## Candida albicans FDH3 (S-(hydroxymethyl)glutathione dehydrogenase)

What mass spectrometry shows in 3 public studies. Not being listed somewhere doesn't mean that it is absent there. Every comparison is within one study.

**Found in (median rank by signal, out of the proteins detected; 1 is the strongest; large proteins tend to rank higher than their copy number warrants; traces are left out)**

- cultured cells — no. 190 of 3800 (2 studies, 150 to 220)
- bone marrow-derived macrophages (Mus musculus with Candida albicans) — no. 820 of 9300 (1 study)

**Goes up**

- YNB-NAG vs YNB minimal medium — Candida albicans SC5314 cells — 1.6-fold (n=4)

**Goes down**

- Lee medium vs YNB minimal medium — Candida albicans SC5314 cells — 2.1-fold (n=4)